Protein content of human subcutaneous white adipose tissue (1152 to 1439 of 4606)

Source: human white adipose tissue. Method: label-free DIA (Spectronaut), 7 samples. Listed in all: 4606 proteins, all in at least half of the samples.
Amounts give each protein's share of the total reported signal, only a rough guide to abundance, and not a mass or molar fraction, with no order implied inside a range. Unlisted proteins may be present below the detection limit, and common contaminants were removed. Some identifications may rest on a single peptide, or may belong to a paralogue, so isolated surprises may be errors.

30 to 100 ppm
- ABI1 (Abl interactor 1) [Q8IZP0]
- ACAA1 (3-ketoacyl-CoA thiolase, peroxisomal) [P09110]
- ACADL (Long-chain specific acyl-CoA dehydrogenase, mitochondrial) [P28330]
- ACSF2 (Medium-chain acyl-CoA ligase ACSF2, mitochondrial) [Q96CM8]
- ACSS2 (Acetyl-coenzyme A synthetase, cytoplasmic) [Q9NR19]
- ACTR1A (Alpha-centractin) [P61163]
- ACTR1B (Beta-centractin) [P42025]
- ADGRL4 (Adhesion G protein-coupled receptor L4) [Q9HBW9]
- AFG3L2 (Mitochondrial inner membrane m-AAA protease component AFG3L2) [Q9Y4W6]
- AGPAT1 (1-acyl-sn-glycerol-3-phosphate acyltransferase alpha) [Q99943]
- AGPAT3 (1-acyl-sn-glycerol-3-phosphate acyltransferase gamma) [Q9NRZ7]
- AHCYL1 (S-adenosylhomocysteine hydrolase-like protein 1) [O43865]
- AIG1 (Androgen-induced gene 1 protein) [Q9NVV5]
- AKR1B1 (Aldo-keto reductase family 1 member B1) [P15121]
- ALDH5A1 (Succinate-semialdehyde dehydrogenase, mitochondrial) [P51649]
- ALOX5AP (Arachidonate 5-lipoxygenase-activating protein) [P20292]
- ANP32B (Acidic leucine-rich nuclear phosphoprotein 32 family member B) [Q92688]
- AP2A1 (AP-2 complex subunit alpha-1) [O95782]
- AP3B1 (AP-3 complex subunit beta-1) [O00203]
- APBB1IP (Amyloid beta A4 precursor protein-binding family B member 1-interacting protein) [Q7Z5R6]
- API5 (Apoptosis inhibitor 5) [Q9BZZ5]
- ARHGAP17 (Rho GTPase-activating protein 17) [Q68EM7]
- ARL8A (ADP-ribosylation factor-like protein 8A) [Q96BM9]
- ARPC5L (Actin-related protein 2/3 complex subunit 5-like protein) [Q9BPX5]
- ASAP3 (Arf-GAP with SH3 domain, ANK repeat and PH domain-containing protein 3) [Q8TDY4]
- ATL2 (Atlastin-2) [Q8NHH9]
- ATP5ME (ATP synthase F(0) complex subunit e, mitochondrial) [P56385]
- ATP6V0D1 (V-type proton ATPase subunit d 1) [P61421]
- ATP6V1B2 (V-type proton ATPase subunit B, brain isoform) [P21281]
- BACH1 (Transcription regulator protein BACH1) [O14867]
- BCKDHA (2-oxoisovalerate dehydrogenase subunit alpha, mitochondrial) [P12694]
- BCKDHB (2-oxoisovalerate dehydrogenase subunit beta, mitochondrial) [P21953]
- BST1 (ADP-ribosyl cyclase/cyclic ADP-ribose hydrolase 2) [Q10588]
- BZW1 (eIF5-mimic protein 2) [Q7L1Q6]
- C1orf198 (Uncharacterized protein C1orf198) [Q9H425]
- C1QBP (Complement component 1 Q subcomponent-binding protein, mitochondrial) [Q07021]
- C4A (Complement C4-A) [P0C0L4]
- C4BPA (C4b-binding protein alpha chain) [P04003]
- CAB39 (Calcium-binding protein 39) [Q9Y376]
- CAMK1D (Calcium/calmodulin-dependent protein kinase type 1D) [Q8IU85]
- CAP2 (Adenylyl cyclase-associated protein 2) [P40123]
- CARS1 (Cysteine--tRNA ligase, cytoplasmic) [P49589]
- CATSPERG (Cation channel sperm-associated auxiliary subunit gamma) [Q6ZRH7]
- CD248 (Endosialin) [Q9HCU0]
- CHM (Rab proteins geranylgeranyltransferase component A 1) [P24386]
- CLIC2 (Chloride intracellular channel protein 2) [O15247]
- CLTA (Clathrin light chain A) [P09496]
- CLTCL1 (Clathrin heavy chain 2) [P53675]
- CNDP2 (Cytosolic non-specific dipeptidase) [Q96KP4]
- CNN2 (Calponin-2) [Q99439]
- CNN3 (Calponin-3) [Q15417]
- COL12A1 (Collagen alpha-1(XII) chain) [Q99715]
- COPS4 (COP9 signalosome complex subunit 4) [Q9BT78]
- COQ9 (Ubiquinone biosynthesis protein COQ9, mitochondrial) [O75208]
- CPNE1 (Copine-1) [Q99829]
- CPNE3 (Copine-3) [O75131]
- CRELD1 (Protein disulfide isomerase CRELD1) [Q96HD1]
- CRYL1 (Lambda-crystallin homolog) [Q9Y2S2]
- CSAD (Cysteine sulfinic acid decarboxylase) [Q9Y600]
- CSNK2A1 (Casein kinase II subunit alpha) [P68400]
- CYBA (Cytochrome b-245 light chain) [P13498]
- CYGB (Cytoglobin) [Q8WWM9]
- DARS1 (Aspartate--tRNA ligase, cytoplasmic) [P14868]
- DBN1 (Drebrin) [Q16643]
- DBNL (Drebrin-like protein) [Q9UJU6]
- DBT (Lipoamide acyltransferase component of branched-chain alpha-keto acid dehydrogenase complex, mitochondrial) [P11182]
- DCTN3 (Dynactin subunit 3) [O75935]
- DCUN1D3 (DCN1-like protein 3) [Q8IWE4]
- DDX3X (ATP-dependent RNA helicase DDX3X) [O00571]
- DENR (Density-regulated protein) [O43583]
- DMAC1 (Distal membrane-arm assembly complex protein 1) [Q96GE9]
- DNAJC11 (DnaJ homolog subfamily C member 11) [Q9NVH1]
- DNM1L (Dynamin-1-like protein) [O00429]
- DNPEP (Aspartyl aminopeptidase) [Q9ULA0]
- DPP3 (Dipeptidyl peptidase 3) [Q9NY33]
- DTYMK (Thymidylate kinase) [P23919]
- DYNC1I2 (Cytoplasmic dynein 1 intermediate chain 2) [Q13409]
- ECM1 (Extracellular matrix protein 1) [Q16610]
- EDC4 (Enhancer of mRNA-decapping protein 4) [Q6P2E9]
- EHBP1 (EH domain-binding protein 1) [Q8NDI1]
- EHD3 (EH domain-containing protein 3) [Q9NZN3]
- EIF2S1 (Eukaryotic translation initiation factor 2 subunit 1) [P05198]
- EIF2S3 (Eukaryotic translation initiation factor 2 subunit 3) [P41091]
- EIF3A (Eukaryotic translation initiation factor 3 subunit A) [Q14152]
- ELANE (Neutrophil elastase) [P08246]
- ELN (Elastin) [P15502]
- ELOVL5 (Very long chain fatty acid elongase 5) [Q9NYP7]
- EMILIN2 (EMILIN-2) [Q9BXX0]
- ENSEMBL:ENSBTAP00000031900 (taurus) 121 kDa protein)
- ENTPD5 (Nucleoside diphosphate phosphatase ENTPD5) [O75356]
- EPB41L3 (Band 4.1-like protein 3) [Q9Y2J2]
- ESAM (Endothelial cell-selective adhesion molecule) [Q96AP7]
- F2 (Prothrombin) [P00734]
- FARSA (Phenylalanine--tRNA ligase alpha subunit) [Q9Y285]
- FKBP2 (Peptidyl-prolyl cis-trans isomerase FKBP2) [P26885]
- FUBP1 (Far upstream element-binding protein 1) [Q96AE4]
- FYN (Tyrosine-protein kinase Fyn) [P06241]
- G6PD (Glucose-6-phosphate 1-dehydrogenase) [P11413]
- GARS1 (Glycine--tRNA ligase) [P41250]
- GART (Trifunctional purine biosynthetic protein adenosine-3) [P22102]
- GC (Vitamin D-binding protein) [P02774]
- GCLM (Glutamate--cysteine ligase regulatory subunit) [P48507]
- GFPT1 (Glutamine--fructose-6-phosphate aminotransferase [isomerizing] 1) [Q06210]
- GLOD4 (Glyoxalase domain-containing protein 4) [Q9HC38]
- GMIP (GEM-interacting protein) [Q9P107]
- GMPPB (Mannose-1-phosphate guanylyltransferase catalytic subunit beta) [Q9Y5P6]
- GMPS (GMP synthase [glutamine-hydrolyzing]) [P49915]
- GNA13 (Guanine nucleotide-binding protein subunit alpha-13) [Q14344]
- GOT1 (Aspartate aminotransferase, cytoplasmic) [P17174]
- GPC6 (Glypican-6) [Q9Y625]
- GPT (Alanine aminotransferase 1) [P24298]
- GSTM1 (Glutathione S-transferase Mu 1) [P09488]
- GSTM2 (Glutathione S-transferase Mu 2) [P28161]
- GYG1 (Glycogenin-1) [P46976]
- HACD2 (Very-long-chain (3R)-3-hydroxyacyl-CoA dehydratase 2) [Q6Y1H2]
- HACD3 (Very-long-chain (3R)-3-hydroxyacyl-CoA dehydratase 3) [Q9P035]
- HARS1 (Histidine--tRNA ligase, cytoplasmic) [P12081]
- HBZ (Hemoglobin subunit zeta) [P02008]
- HDGF (Hepatoma-derived growth factor) [P51858]
- HDLBP (Vigilin) [Q00341]
- HEPACAM (Hepatic and glial cell adhesion molecule) [Q14CZ8]
- HEXA (Beta-hexosaminidase subunit alpha) [P06865]
- HINT1 (Adenosine 5'-monophosphoramidase HINT1) [P49773]
- HINT2 (Adenosine 5'-monophosphoramidase HINT2) [Q9BX68]
- HMGCL (Hydroxymethylglutaryl-CoA lyase, mitochondrial) [P35914]
- HMGN4 (High mobility group nucleosome-binding domain-containing protein 4) [O00479]
- HNRNPH1 (Heterogeneous nuclear ribonucleoprotein H) [P31943]
- HNRNPL (Heterogeneous nuclear ribonucleoprotein L) [P14866]
- HNRNPUL1 (Heterogeneous nuclear ribonucleoprotein U-like protein 1) [Q9BUJ2]
- HNRNPUL2 (Heterogeneous nuclear ribonucleoprotein U-like protein 2) [Q1KMD3]
- HSPA12B (Heat shock 70 kDa protein 12B) [Q96MM6]
- HYI (Putative hydroxypyruvate isomerase) [Q5T013]
- ICAM1 (Intercellular adhesion molecule 1) [P05362]
- IGHG4 (Immunoglobulin heavy constant gamma 4) [P01861]
- IGLV3-16/IGLV3-25/IGLV3-27 (Immunoglobulin lambda variable 3-16) [A0A075B6K0]
- ILF3 (Interleukin enhancer-binding factor 3) [Q12906]
- IMPA1 (Inositol monophosphatase 1) [P29218]
- INF2 (Inverted formin-2) [Q27J81]
- IST1 (IST1 homolog) [P53990]
- ITGA11 (Integrin alpha-11) [Q9UKX5]
- ITGAV (Integrin alpha-V) [P06756]
- IVD (Isovaleryl-CoA dehydrogenase, mitochondrial) [P26440]
- KHDRBS1 (KH domain-containing, RNA-binding, signal transduction-associated protein 1) [Q07666]
- KTN1 (Kinectin) [Q86UP2]
- LDAH (Lipid droplet-associated hydrolase) [Q9H6V9]
- LETM1 (Mitochondrial proton/calcium exchanger protein) [O95202]
- LIMK1 (LIM domain kinase 1) [P53667]
- LMAN1 (Protein ERGIC-53) [P49257]
- LMNB1 (Lamin-B1) [P20700]
- LNPK (Endoplasmic reticulum junction formation protein lunapark) [Q9C0E8]
- LONP1 (Lon protease homolog, mitochondrial) [P36776]
- LRIG1 (Leucine-rich repeats and immunoglobulin-like domains protein 1) [Q96JA1]
- LTF (Lactotransferrin) [P02788]
- LYPLA1 (Acyl-protein thioesterase 1) [O75608]
- MAT2B (Methionine adenosyltransferase 2 subunit beta) [Q9NZL9]
- MCCC1 (Methylcrotonoyl-CoA carboxylase subunit alpha, mitochondrial) [Q96RQ3]
- MCEE (Methylmalonyl-CoA epimerase, mitochondrial) [Q96PE7]
- MCM3 (DNA replication licensing factor MCM3) [P25205]
- ME3 (NADP-dependent malic enzyme, mitochondrial) [Q16798]
- MME (Neprilysin) [P08473]
- MMP24OS (Protein MMP24OS) [A0A0U1RRL7]
- MPO (Myeloperoxidase) [P05164]
- MRC1 (Macrophage mannose receptor 1) [P22897]
- MSRB3 (Methionine-R-sulfoxide reductase B3) [Q8IXL7]
- MVP (Major vault protein) [Q14764]
- MYDGF (Myeloid-derived growth factor) [Q969H8]
- NAMPT (Nicotinamide phosphoribosyltransferase) [P43490]
- NCKAP1L (Nck-associated protein 1-like) [P55160]
- NDUFA8 (NADH dehydrogenase [ubiquinone] 1 alpha subcomplex subunit 8) [P51970]
- NDUFB3 (NADH dehydrogenase [ubiquinone] 1 beta subcomplex subunit 3) [O43676]
- NDUFB5 (NADH dehydrogenase [ubiquinone] 1 beta subcomplex subunit 5, mitochondrial) [O43674]
- NENF (Neudesin) [Q9UMX5]
- NEXN (Nexilin) [Q0ZGT2]
- NF2 (Merlin) [P35240]
- NIPSNAP3B (Protein NipSnap homolog 3B) [Q9BS92]
- NPTN (Neuroplastin) [Q9Y639]
- PAICS (Bifunctional phosphoribosylaminoimidazole carboxylase/phosphoribosylaminoimidazole succinocarboxamide synthetase) [P22234]
- PALS2 (Protein PALS2) [Q9NZW5]
- PCBD1 (Pterin-4-alpha-carbinolamine dehydratase) [P61457]
- PDCD10 (Programmed cell death protein 10) [Q9BUL8]
- PDE4D (3',5'-cyclic-AMP phosphodiesterase 4D) [Q08499]
- PDLIM7 (PDZ and LIM domain protein 7) [Q9NR12]
- PEF1 (Peflin) [Q9UBV8]
- PHKA2 (Phosphorylase b kinase regulatory subunit alpha, liver isoform) [P46019]
- PLVAP (Plasmalemma vesicle-associated protein) [Q9BX97]
- PLXDC2 (Plexin domain-containing protein 2) [Q6UX71]
- PLXNB2 (Plexin-B2) [O15031]
- PMVK (Phosphomevalonate kinase) [Q15126]
- PODN (Podocan) [Q7Z5L7]
- PODXL (Podocalyxin) [O00592]
- POFUT1 (GDP-fucose protein O-fucosyltransferase 1) [Q9H488]
- PPBP (Platelet basic protein) [P02775]
- PPP1CA (Serine/threonine-protein phosphatase PP1-alpha catalytic subunit) [P62136]
- PPP1CB (Serine/threonine-protein phosphatase PP1-beta catalytic subunit) [P62140]
- PPP1CC (Serine/threonine-protein phosphatase PP1-gamma catalytic subunit) [P36873]
- PPP1R1B (Protein phosphatase 1 regulatory subunit 1B) [Q9UD71]
- PPP2R2A (Serine/threonine-protein phosphatase 2A 55 kDa regulatory subunit B alpha isoform) [P63151]
- PRKDC (DNA-dependent protein kinase catalytic subunit) [P78527]
- PSMD13 (26S proteasome non-ATPase regulatory subunit 13) [Q9UNM6]
- PSMD7 (26S proteasome non-ATPase regulatory subunit 7) [P51665]
- PSMD9 (26S proteasome non-ATPase regulatory subunit 9) [O00233]
- PTBP1 (Polypyrimidine tract-binding protein 1) [P26599]
- RAB27A (Ras-related protein Rab-27A) [P51159]
- RAB5B (Ras-related protein Rab-5B) [P61020]
- RAB8A (Ras-related protein Rab-8A) [P61006]
- RALY (RNA-binding protein Raly) [Q9UKM9]
- RAP1A (Ras-related protein Rap-1A) [P62834]
- RBBP4 (Histone-binding protein RBBP4) [Q09028]
- RCN3 (Reticulocalbin-3) [Q96D15]
- RIDA (2-iminobutanoate/2-iminopropanoate deaminase) [P52758]
- RMDN3 (Regulator of microtubule dynamics protein 3) [Q96TC7]
- RNPEP (Aminopeptidase B) [Q9H4A4]
- RPL24 (Large ribosomal subunit protein eL24) [P83731]
- RPL35 (Large ribosomal subunit protein uL29) [P42766]
- RPS5 (Small ribosomal subunit protein uS7) [P46782]
- RRBP1 (Ribosome-binding protein 1) [Q9P2E9]
- RTN4RL2 (Isoform of Q86UN3, Reticulon 4 receptor-like 2, isoform CRA_a) [G3V1D7]
- RTRAF (RNA transcription, translation and transport factor protein) [Q9Y224]
- RUVBL1 (RuvB-like 1) [Q9Y265]
- RUVBL2 (RuvB-like 2) [Q9Y230]
- S100A1 (Protein S100-A1) [P23297]
- S100A16 (Protein S100-A16) [Q96FQ6]
- S100P (Protein S100-P) [P25815]
- SACM1L (Phosphatidylinositol-3-phosphatase SAC1) [Q9NTJ5]
- SAMHD1 (Deoxynucleoside triphosphate triphosphohydrolase SAMHD1) [Q9Y3Z3]
- SCARB2 (Lysosome membrane protein 2) [Q14108]
- SCD (Stearoyl-CoA desaturase) [O00767]
- SDHD (Succinate dehydrogenase [ubiquinone] cytochrome b small subunit, mitochondrial) [O14521]
- SEC13 (Protein SEC13 homolog) [P55735]
- SEC31A (Isoform of O94979, WD_REPEATS_REGION domain-containing protein) [D6REX3]
- SEC61B (Protein transport protein Sec61 subunit beta) [P60468]
- SERPINB2 (Plasminogen activator inhibitor 2) [P05120]
- SET (Protein SET) [Q01105]
- SFXN1 (Sideroflexin-1) [Q9H9B4]
- SFXN3 (Sideroflexin-3) [Q9BWM7]
- SGCD (Delta-sarcoglycan) [Q92629]
- SH3BGRL2 (SH3 domain-binding glutamic acid-rich-like protein 2) [Q9UJC5]
- SH3KBP1 (SH3 domain-containing kinase-binding protein 1) [Q96B97]
- SLC1A5 (Neutral amino acid transporter B(0)) [Q15758]
- SLC27A1 (Long-chain fatty acid transport protein 1) [Q6PCB7]
- SLC3A2 (Amino acid transporter heavy chain SLC3A2) [P08195]
- SLIRP (SRA stem-loop-interacting RNA-binding protein, mitochondrial) [Q9GZT3]
- SNAP23 (Synaptosomal-associated protein 23) [O00161]
- SNRPD3 (Small nuclear ribonucleoprotein Sm D3) [P62318]
- SNRPG (Small nuclear ribonucleoprotein G) [P62308]
- SNX1 (Sorting nexin-1) [Q13596]
- SNX2 (Sorting nexin-2) [O60749]
- SORT1 (Sortilin) [Q99523]
- SSPN (Sarcospan) [Q14714]
- STAT1 (Signal transducer and activator of transcription 1-alpha/beta) [P42224]
- STAT3 (Signal transducer and activator of transcription 3) [P40763]
- STBD1 (Starch-binding domain-containing protein 1) [O95210]
- STOML2 (Stomatin-like protein 2, mitochondrial) [Q9UJZ1]
- STRAP (Serine-threonine kinase receptor-associated protein) [Q9Y3F4]
- STT3A (Dolichyl-diphosphooligosaccharide--protein glycosyltransferase subunit STT3A) [P46977]
- STT3B (Dolichyl-diphosphooligosaccharide--protein glycosyltransferase subunit STT3B) [Q8TCJ2]
- STX4 (Syntaxin-4) [Q12846]
- STX7 (Syntaxin-7) [O15400]
- STX8 (Syntaxin-8) [Q9UNK0]
- SWAP70 (Switch-associated protein 70) [Q9UH65]
- SYNE3 (Nesprin-3) [Q6ZMZ3]
- SYNJ2BP-COX16 (SYNJ2BP-COX16 readthrough, Cytochrome c oxidase assembly protein COX16 homolog, mitochondrial) [A0A087WYV9]
- TAF15 (TATA-binding protein-associated factor 2N) [Q92804]
- TANGO2 (Transport and Golgi organization protein 2 homolog) [Q6ICL3]
- TIMM10 (Mitochondrial import inner membrane translocase subunit Tim10) [P62072]
- TIMM44 (Mitochondrial import inner membrane translocase subunit TIM44) [O43615]
- TM9SF2 (Transmembrane 9 superfamily member 2) [Q99805]
- TMED4 (Transmembrane emp24 domain-containing protein 4) [Q7Z7H5]
- TMEM126A (Transmembrane protein 126A) [Q9H061]
- TMEM182 (Transmembrane protein 182) [Q6ZP80]
- TNXB (Tenascin-X) [P22105]
- TOMM70 (Mitochondrial import receptor subunit TOM70) [O94826]
- TRIQK (Triple QxxK/R motif-containing protein) [Q629K1]
- TUBA1C (Tubulin alpha-1C chain) [Q9BQE3]
- TXNDC12 (Thioredoxin domain-containing protein 12) [O95881]
- U2AF1 (Splicing factor U2AF 35 kDa subunit) [Q01081]
- UBA7 (Ubiquitin-like modifier-activating enzyme 7) [P41226]
- UBE2M (NEDD8-conjugating enzyme Ubc12) [P61081]
- UFD1 (Ubiquitin recognition factor in ER-associated degradation protein 1) [Q92890]
- USP9X (Ubiquitin carboxyl-terminal hydrolase 9X) [Q93008]
- VAMP3 (Vesicle-associated membrane protein 3) [Q15836]
- VAMP5 (Vesicle-associated membrane protein 5) [O95183]
- VAPB (Vesicle-associated membrane protein-associated protein B/C) [O95292]
- VMA21 (Vacuolar ATPase assembly integral membrane protein VMA21) [Q3ZAQ7]
- VPS13C (Intermembrane lipid transfer protein VPS13C) [Q709C8]
- VPS37C (Vacuolar protein sorting-associated protein 37C) [A5D8V6]
- WNK1 (Serine/threonine-protein kinase WNK1) [Q9H4A3]
- YBX3 (Y-box-binding protein 3) [P16989]